# CELF1 (CUGBP Elav-like family member 1), Equus caballus [ENSECAP00000006427]

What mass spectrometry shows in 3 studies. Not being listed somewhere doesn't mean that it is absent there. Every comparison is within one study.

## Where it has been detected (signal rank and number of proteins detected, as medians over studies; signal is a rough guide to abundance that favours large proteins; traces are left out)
  common digital extensor tendon: no. 1500 of 3800 (1 study)
  superficial digital flexor tendon: no. 1800 of 4600 (1 study)
  myofibroblasts: no. 1800 of 3200 (1 study)
  deep digital flexor tendon: no. 2000 of 3900 (1 study)
  left ventricle: no. 2700 of 4500 (1 study)
  right ventricle: no. 2800 of 4600 (1 study)
  right atrium: no. 3000 of 4800 (1 study)
  left atrium: no. 2900 of 4500 (1 study)